Rattus norvegicus Tmem259 Transmembrane protein 259

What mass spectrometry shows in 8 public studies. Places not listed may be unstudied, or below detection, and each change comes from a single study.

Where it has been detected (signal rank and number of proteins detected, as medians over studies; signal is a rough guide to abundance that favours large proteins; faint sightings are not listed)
* bone marrow mesenchymal stromal cells [rank 4300 of 7300 (1 study)]
* glomerulus [rank 4100 of 6200 (1 study)]
* hippocampus [rank 5000 of 8500 (2 studies, 4000 to 6000)]
* neurointermediate lobe of pituitary [rank 4800 of 7000 (1 study)]
* INS-1E cells [rank 6300 of 10000 (1 study)]

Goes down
* primary cells from DMBA-induced mammary tumours of female Wistar rats, expanded in culture; 3D spheroid culture vs 2D monolayer culture: 1.6x (n=5)

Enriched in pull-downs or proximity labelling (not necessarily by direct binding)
* RFP-Trap pull-downs from neonatal rat ventricular myocytes; PDE3A1-mCherry pull-down vs mCherry alone: quantified only in PDE3A1 bait (n=3)

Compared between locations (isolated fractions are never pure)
* Rattus norvegicus INS-1E cells; membrane fraction vs total lysate: 2.2x higher (n=3)